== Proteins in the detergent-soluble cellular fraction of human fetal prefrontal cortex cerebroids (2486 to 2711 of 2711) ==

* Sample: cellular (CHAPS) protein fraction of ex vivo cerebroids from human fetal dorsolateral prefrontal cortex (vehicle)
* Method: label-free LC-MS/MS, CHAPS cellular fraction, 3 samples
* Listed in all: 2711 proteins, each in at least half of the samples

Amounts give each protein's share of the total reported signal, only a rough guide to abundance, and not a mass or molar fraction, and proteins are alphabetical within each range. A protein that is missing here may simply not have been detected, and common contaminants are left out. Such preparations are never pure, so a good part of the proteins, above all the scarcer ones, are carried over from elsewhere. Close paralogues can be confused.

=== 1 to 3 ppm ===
Gene name,Protein id,Protein,Usual location
ACOX3,O15254,Peroxisomal acyl-coenzyme A oxidase 3,peroxisome
ACSL1,P33121,Long-chain-fatty-acid--CoA ligase 1,mitochondrion and peroxisome
AGFG1,P52594,Arf-GAP domain and FG repeat-containing protein 1,nucleus and cytoplasmic vesicle
AHCTF1,Q8WYP5,Protein ELYS,cytoplasm and nucleus
ALDH4A1,P30038,"Delta-1-pyrroline-5-carboxylate dehydrogenase, mitochondrial",mitochondrion
ANKS1A,Q92625,Ankyrin repeat and SAM domain-containing protein 1A,cytoplasm and cell projection
ANXA1,P04083,Annexin A1,nucleus and cytoplasm
AP1S2,A6NH01,AP complex subunit sigma,
ARF3,P61204,ADP-ribosylation factor 3,Golgi and cytoplasm
ARFGEF1,Q9Y6D6,Brefeldin A-inhibited guanine nucleotide-exchange protein 1,cytoplasm and perinuclear region
ARMC8,Q8IUR7,Armadillo repeat-containing protein 8,nucleus and cytoplasm
ASPH,Q12797,Aspartyl/asparaginyl beta-hydroxylase,endoplasmic reticulum and sarcoplasmic reticulum membrane
ATL2,Q8NHH9,Atlastin-2,endoplasmic reticulum
ATL3,Q6DD88,Atlastin-3,endoplasmic reticulum
ATP2B1,P20020,Plasma membrane calcium-transporting ATPase 1,cell membrane and basolateral cell membrane
BPIFB1,Q8TDL5,BPI fold-containing family B member 1,secreted
BRIX1,Q8TDN6,Ribosome biogenesis protein BRX1 homolog,nucleus and nucleolus
CAMK1D,Q8IU85,Calcium/calmodulin-dependent protein kinase type 1D,cytoplasm and nucleus
CAPN5,E7EV01,Calpain-5,
CBX8,Q9HC52,Chromobox protein homolog 8,nucleus
CCDC22,O60826,Coiled-coil domain-containing protein 22,endosome and cytoplasm
CCDC92,Q53HC0,Coiled-coil domain-containing protein 92,cytoplasm and cytoskeleton
CD276,Q5ZPR3,CD276 antigen,membrane
CELSR3,Q9NYQ7,Cadherin EGF LAG seven-pass G-type receptor 3,cell membrane
CLCN6,P51797,H(+)/Cl(-) exchange transporter 6,late endosome membrane
CLGN,O14967,Calmegin,endoplasmic reticulum
CLIP1,P30622,CAP-Gly domain-containing linker protein 1,cytoplasm and cytoskeleton
CNOT9,Q92600,CCR4-NOT transcription complex subunit 9,nucleus and cytoplasm
CRTC1,Q6UUV9,CREB-regulated transcription coactivator 1,cytoplasm and nucleus
DHX36,Q9H2U1,ATP-dependent DNA/RNA helicase DHX36,nucleus and cytoplasm
DHX38,Q92620,Pre-mRNA-splicing factor ATP-dependent RNA helicase PRP16,nucleus
DIDO1,Q9BTC0,Death-inducer obliterator 1,cytoplasm and nucleus
DNAJC6,O75061,Auxilin,cytoplasmic vesicle and clathrin-coated vesicle
DVL2,O14641,Segment polarity protein dishevelled homolog DVL-2,cell membrane and cytoplasm
EBP,Q15125,"3-beta-hydroxysteroid-Delta(8),Delta(7)-isomerase",endoplasmic reticulum and nucleus
FKBP15,A0A0A0MT60,Peptidylprolyl isomerase,
FOXK1,P85037,Forkhead box protein K1,nucleus and cytoplasm
FRMD4A,Q9P2Q2,FERM domain-containing protein 4A,cytoplasm and cytoskeleton
FYTTD1,Q96QD9,UAP56-interacting factor,nucleus and nucleoplasm
GCLC,P48506,Glutamate--cysteine ligase catalytic subunit,
GET4,Q7L5D6,Golgi to ER traffic protein 4 homolog,cytoplasm and cytosol
GID8,Q9NWU2,Glucose-induced degradation protein 8 homolog,cytoplasm and nucleus
GPR89A,B7ZAQ6,Golgi pH regulator A,Golgi
GPRIN1,Q7Z2K8,G protein-regulated inducer of neurite outgrowth 1,cell membrane and cell projection
GRIA2,P42262,Glutamate receptor 2,cell membrane and postsynaptic cell membrane
GTPBP4,Q9BZE4,GTP-binding protein 4,nucleus and nucleolus
HAX1,O00165,HCLS1-associated protein X-1,mitochondrion and endoplasmic reticulum
HEATR6,Q6AI08,HEAT repeat-containing protein 6,
INF2,Q27J81,Inverted formin-2,cytoplasm and perinuclear region
INPP5F,Q9Y2H2,Phosphatidylinositide phosphatase SAC2,membrane and clathrin-coated pit
ITCH,Q96J02,E3 ubiquitin-protein ligase Itchy homolog,cell membrane and cytoplasm
IVL,P07476,Involucrin,cytoplasm
JAGN1,Q8N5M9,Protein jagunal homolog 1,endoplasmic reticulum
KDSR,Q06136,3-ketodihydrosphingosine reductase,endoplasmic reticulum
KIF1BP,A0A1B0GUA3,KIF1-binding protein,
KSR1,Q8IVT5,Kinase suppressor of Ras 1,cytoplasm and membrane
L2HGDH,Q9H9P8,"L-2-hydroxyglutarate dehydrogenase, mitochondrial",mitochondrion
LINGO1,Q96FE5,Leucine-rich repeat and immunoglobulin-like domain-containing nogo receptor-interacting protein 1,cell membrane
LRCH2,Q5VUJ6,Leucine-rich repeat and calponin homology domain-containing protein 2,
LRRC4B,Q9NT99,Leucine-rich repeat-containing protein 4B,membrane and presynaptic cell membrane
LRSAM1,Q6UWE0,E3 ubiquitin-protein ligase LRSAM1,cytoplasm
MAD1L1,Q9Y6D9,Mitotic spindle assembly checkpoint protein MAD1,nucleus and chromosome
MADD,Q8WXG6,MAP kinase-activating death domain protein,cell membrane and cytoplasm
MAP2K4,P45985,Dual specificity mitogen-activated protein kinase kinase 4,cytoplasm and nucleus
MBOAT7,Q96N66,Membrane-bound acylglycerophosphatidylinositol O-acyltransferase MBOAT7,endoplasmic reticulum
MED22,Q15528,Mediator of RNA polymerase II transcription subunit 22,nucleus
MFN2,O95140,Mitofusin-2,mitochondrion
MIA3,Q5JRA6,Transport and Golgi organization protein 1 homolog,endoplasmic reticulum
MICAL3,Q7RTP6,[F-actin]-monooxygenase MICAL3,cytoplasm and cell cortex
MORF4L1,Q9UBU8,Mortality factor 4-like protein 1,nucleus
MRPL13,Q9BYD1,Large ribosomal subunit protein uL13m,mitochondrion
MRPL47,Q9HD33,Large ribosomal subunit protein uL29m,mitochondrion
MRPS34,C9JJ19,"28S ribosomal protein S34, mitochondrial",
MSI2,Q96DH6,RNA-binding protein Musashi homolog 2,cytoplasm
MTFR1L,Q9H019,Mitochondrial fission regulator 1-like,mitochondrion
MYBBP1A,Q9BQG0,Myb-binding protein 1A,cytoplasm and nucleus
NCCRP1,Q6ZVX7,F-box only protein 50,cytoplasm
NDUFA4,O00483,Cytochrome c oxidase subunit NDUFA4,mitochondrion
NDUFS4,O43181,"NADH dehydrogenase [ubiquinone] iron-sulfur protein 4, mitochondrial",mitochondrion
NDUFS6,O75380,"NADH dehydrogenase [ubiquinone] iron-sulfur protein 6, mitochondrial",mitochondrion
NIPSNAP3A,Q9UFN0,Protein NipSnap homolog 3A,cytoplasm and cytosol
NISCH,Q9Y2I1,Nischarin,cell membrane and cytoplasm
NR2F1,P10589,COUP transcription factor 1,nucleus
NRM,Q8IXM6,Nurim,nucleus
NUP107,P57740,Nuclear pore complex protein Nup107,nucleus and nuclear pore complex
PAK5,Q9P286,Serine/threonine-protein kinase PAK 5,mitochondrion and cytoplasm
PIK3R4,Q99570,Phosphoinositide 3-kinase regulatory subunit 4,late endosome and cytoplasmic vesicle
PITPNC1,Q9UKF7,Cytoplasmic phosphatidylinositol transfer protein 1,cytoplasm
PLXNA3,P51805,Plexin-A3,cell membrane
PMPCB,G3V0E4,Mitochondrial-processing peptidase subunit beta,
POLR2E,P19388,"DNA-directed RNA polymerases I, II, and III subunit RPABC1",nucleus and nucleolus
PPOX,P50336,Protoporphyrinogen oxidase,mitochondrion
PRKCE,Q02156,Protein kinase C epsilon type,cytoplasm and cytoskeleton
PRPH,P41219,Peripherin,cytoplasm and cytoskeleton
PUM1,Q5T1Z8,Pumilio homolog 1,
PURB,Q96QR8,Transcriptional regulator protein Pur-beta,nucleus
PXN,A0A1B0GTU4,Paxillin,
PYGL,P06737,"Glycogen phosphorylase, liver form",cytoplasm and cytosol
QRICH1,Q2TAL8,Transcriptional regulator QRICH1,nucleus and cytoplasm
RAB11A,P62491,Ras-related protein Rab-11A,cell membrane and endosome membrane
RAB22A,Q9UL26,Ras-related protein Rab-22A,endosome membrane and cell membrane
RAPGEF2,Q9Y4G8,Rap guanine nucleotide exchange factor 2,cytoplasm and perinuclear region
RAVER1,E9PAU2,Ribonucleoprotein PTB-binding 1,
RBBP5,Q15291,Retinoblastoma-binding protein 5,nucleus
RBFOX2,O43251,RNA binding protein fox-1 homolog 2,nucleus and cytoplasm
RBM15B,Q8NDT2,Putative RNA-binding protein 15B,nucleus and nucleoplasm
RBM42,Q9BTD8,RNA-binding protein 42,nucleus and cytoplasm
RCOR2,Q8IZ40,REST corepressor 2,nucleus
REEP1,A0A1C7CYY3,Receptor expression-enhancing protein,
RFC5,P40937,Replication factor C subunit 5,nucleus
ROCK1,Q13464,Rho-associated protein kinase 1,cytoplasm and cytoskeleton
RPL34,P49207,Large ribosomal subunit protein eL34,cytoplasm and cytosol
RPL36A,J3KQN4,60S ribosomal protein L36a,
RPRD2,Q5VT52,Regulation of nuclear pre-mRNA domain-containing protein 2,
RUFY2,H0YD93,RUN and FYVE domain-containing protein 2,
SCFD2,Q8WU76,Sec1 family domain-containing protein 2,
SCYL1,Q96KG9,N-terminal kinase-like protein,cytoplasm and cytoskeleton
SDR39U1,Q9NRG7,Epimerase family protein SDR39U1,
SEC11C,Q9BY50,Signal peptidase complex catalytic subunit SEC11C,endoplasmic reticulum
SESTD1,Q86VW0,SEC14 domain and spectrin repeat-containing protein 1,
SH3GLB2,B7ZC38,Endophilin-B2,
SIRT3,Q9NTG7,"NAD-dependent protein deacetylase sirtuin-3, mitochondrial",mitochondrion
SLC25A25,Q6KCM7,Mitochondrial adenyl nucleotide antiporter SLC25A25,mitochondrion
SLC4A8,Q2Y0W8,Electroneutral sodium bicarbonate exchanger 1,apical cell membrane and basolateral cell membrane
SLC7A6,Q92536,Y+L amino acid transporter 2,cell membrane
SMPD4,Q9NXE4,Sphingomyelin phosphodiesterase 4,endoplasmic reticulum and Golgi
SRGAP1,Q7Z6B7,SLIT-ROBO Rho GTPase-activating protein 1,
SUN1,E9PHI4,SUN domain-containing protein 1,
SYT7,O43581,Synaptotagmin-7,cell membrane and presynaptic cell membrane
TH1L,H0UI80,Negative elongation factor C/D,
TLE3,H0YL70,Transducin-like enhancer protein 3,
TMBIM6,P55061,Bax inhibitor 1,endoplasmic reticulum
TMED4,Q7Z7H5,Transmembrane emp24 domain-containing protein 4,endoplasmic reticulum
TRAF6,Q9Y4K3,TNF receptor-associated factor 6,cytoplasm and cell cortex
TRAPPC9,Q96Q05,Trafficking protein particle complex subunit 9,Golgi and endoplasmic reticulum
TRIM9,Q9C026,E3 ubiquitin-protein ligase TRIM9,cytoplasm and cell projection
TRIP13,Q15645,Pachytene checkpoint protein 2 homolog,
TRRAP,Q9Y4A5,Transformation/transcription domain-associated protein,nucleus
TSC2,P49815,Tuberin,lysosome and cytoplasm
TSPO,P30536,Translocator protein,mitochondrion
TUBA4A,C9JJQ8,Tubulin alpha chain,
TUBAL3,A6NHL2,Tubulin alpha chain-like 3,cytoplasm and cytoskeleton
ULK3,Q6PHR2,Serine/threonine-protein kinase ULK3,cytoplasm
UNC45A,A0A1W2PNX8,Protein unc-45 homolog A,
UNK,Q9C0B0,RING finger protein unkempt homolog,cytoplasm
UPF2,Q9HAU5,Regulator of nonsense transcripts 2,cytoplasm and perinuclear region
USP15,Q9Y4E8,Ubiquitin carboxyl-terminal hydrolase 15,cytoplasm and nucleus
VAV2,P52735,Guanine nucleotide exchange factor VAV2,
VIRMA,Q69YN4,Protein virilizer homolog,nucleus and nucleoplasm
VPS13C,Q709C8,Intermembrane lipid transfer protein VPS13C,mitochondrion and lipid droplet
VPS33A,Q96AX1,Vacuolar protein sorting-associated protein 33A,cytoplasmic vesicle and late endosome membrane
VPS4B,O75351,Vacuolar protein sorting-associated protein 4B,late endosome membrane
WASF2,Q9Y6W5,Actin-binding protein WASF2,cytoplasm and cytoskeleton
WASHC4,A0A087X256,WASH complex subunit 4,
WASHC5,Q12768,WASH complex subunit 5,cytoplasm and cytosol
ZC3H11A,O75152,Zinc finger CCCH domain-containing protein 11A,nucleus
ZMYND8,Q9ULU4,MYND-type zinc finger-containing chromatin reader ZMYND8,nucleus and chromosome
ZNF638,Q14966,Zinc finger protein 638,nucleus

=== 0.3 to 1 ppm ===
Gene name,Accession,Protein,Usual location
AHNAK,Q09666,Neuroblast differentiation-associated protein AHNAK,nucleus
AK3,Q9UIJ7,"GTP:AMP phosphotransferase AK3, mitochondrial",mitochondrion
AKT2,P31751,RAC-beta serine/threonine-protein kinase,cytoplasm and nucleus
ANKRD28,O15084,Serine/threonine-protein phosphatase 6 regulatory ankyrin repeat subunit A,nucleus and nucleoplasm
ANKRD50,Q9ULJ7,Ankyrin repeat domain-containing protein 50,endosome
ASH2L,H0YBF6,Set1/Ash2 histone methyltransferase complex subunit ASH2,
CAMLG,P49069,Guided entry of tail-anchored proteins factor CAMLG,endoplasmic reticulum
CHMP7,Q8WUX9,Charged multivesicular body protein 7,cytoplasm and nucleus
CUL4A,Q13619,Cullin-4A,
DHX29,A0A087WYN9,ATP-dependent RNA helicase DHX29,
DOLPP1,Q86YN1,Dolichyldiphosphatase 1,endoplasmic reticulum
DOP1B,Q9Y3R5,Protein DOP1B,early endosome membrane and Golgi
DPP10,Q8N608,Inactive dipeptidyl peptidase 10,cell membrane
EMC2,Q15006,ER membrane protein complex subunit 2,endoplasmic reticulum
ENC1,O14682,Ectoderm-neural cortex protein 1,nucleus and cytoplasm
EPN3,Q9H201,Epsin-3,cytoplasm and perinuclear region
FGFR3,P22607,Fibroblast growth factor receptor 3,cell membrane and cytoplasmic vesicle
FLAD1,Q8NFF5,FAD synthase,mitochondrion and cytoplasm
FN1,P02751,Fibronectin,secreted and extracellular space
GIPC1,O14908,PDZ domain-containing protein GIPC1,cytoplasm and membrane
GNL3,Q9BVP2,Guanine nucleotide-binding protein-like 3,nucleus and nucleolus
GRIK3,Q13003,"Glutamate receptor ionotropic, kainate 3",cell membrane and postsynaptic cell membrane
HIVEP2,P31629,Transcription factor HIVEP2,nucleus
ITM2B,Q9Y287,Integral membrane protein 2B,Golgi and cell membrane
KHDRBS2,Q5VWX1,"KH domain-containing, RNA-binding, signal transduction-associated protein 2",nucleus
LMO1,P25800,Rhombotin-1,nucleus
LRRC1,Q9BTT6,Leucine-rich repeat-containing protein 1,cytoplasm and membrane
MAPK7,Q13164,Mitogen-activated protein kinase 7,cytoplasm and nucleus
MED4,Q9NPJ6,Mediator of RNA polymerase II transcription subunit 4,nucleus
MOCS3,O95396,Adenylyltransferase and sulfurtransferase MOCS3,cytoplasm and cytosol
MYO9B,M0R0P8,Unconventional myosin-IXb,
NDUFB3,O43676,NADH dehydrogenase [ubiquinone] 1 beta subcomplex subunit 3,mitochondrion
NIBAN2,Q96TA1,Protein Niban 2,cytoplasm and cytosol
NOL10,Q9BSC4,Nucleolar protein 10,nucleus and nucleolus
NOP9,Q86U38,Nucleolar protein 9,
NRBP2,Q9NSY0,Nuclear receptor-binding protein 2,cytoplasm
PES1,O00541,Pescadillo homolog,nucleus and nucleolus
PIGS,Q96S52,GPI-anchor transamidase component PIGS,endoplasmic reticulum
POGLUT3,Q7Z4H8,Protein O-glucosyltransferase 3,endoplasmic reticulum
PRRC2C,Q9Y520,Protein PRRC2C,cytoplasm and stress granule
RAF1,P04049,RAF proto-oncogene serine/threonine-protein kinase,cytoplasm and cell membrane
RBM22,Q9NW64,Pre-mRNA-splicing factor RBM22,nucleus and cytoplasm
RDH14,Q9HBH5,Retinol dehydrogenase 14,
RFC4,P35249,Replication factor C subunit 4,nucleus
RIMOC1,A6NDU8,RAB7A-interacting MON1-CCZ1 complex subunit 1,cytoplasm and cytosol
SAMD11,H7C3J6,Sterile alpha motif domain-containing protein 11,
SLC27A1,Q6PCB7,Long-chain fatty acid transport protein 1,cell membrane and endomembrane system
SPAST,Q9UBP0,Spastin,membrane and endoplasmic reticulum
SRPRA,P08240,Signal recognition particle receptor subunit alpha,endoplasmic reticulum
STK39,Q9UEW8,STE20/SPS1-related proline-alanine-rich protein kinase,cytoplasm and nucleus
STX18,Q9P2W9,Syntaxin-18,endoplasmic reticulum and Golgi
TAF5,Q15542,Transcription initiation factor TFIID subunit 5,nucleus
TBCC,Q15814,Tubulin-specific chaperone C,cytoplasm
TM7SF2,O76062,Delta(14)-sterol reductase TM7SF2,microsome membrane and endoplasmic reticulum

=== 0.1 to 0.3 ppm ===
Gene name,Accession,Protein name,Usual location
ACSL4,O60488,Long-chain-fatty-acid--CoA ligase 4,mitochondrion and peroxisome
APBB1,J3KPL8,Amyloid-beta A4 precursor protein-binding family B member 1,
CPEB4,Q17RY0,Cytoplasmic polyadenylation element-binding protein 4,cytoplasm and cell projection
KIF13B,Q9NQT8,Kinesin-like protein KIF13B,cytoplasm and cytoskeleton
KIF23,Q02241,Kinesin-like protein KIF23,nucleus and cytoplasm
MEN1,O00255,Menin,nucleus
MEST,Q5EB52,Mesoderm-specific transcript homolog protein,endoplasmic reticulum
MRPS35,P82673,Small ribosomal subunit protein mS35,mitochondrion
NGEF,Q8N5V2,Ephexin-1,cytoplasm and membrane
NUP153,P49790,Nuclear pore complex protein Nup153,nucleus and nuclear pore complex
PCID2,Q5JVF3,PCI domain-containing protein 2,cytoplasm and nucleus
RDH13,Q8NBN7,Retinol dehydrogenase 13,mitochondrion
UBR5,O95071,E3 ubiquitin-protein ligase UBR5,nucleus and cytoplasm
UTP4,H3BSH7,U3 small nucleolar RNA-associated protein 4 homolog,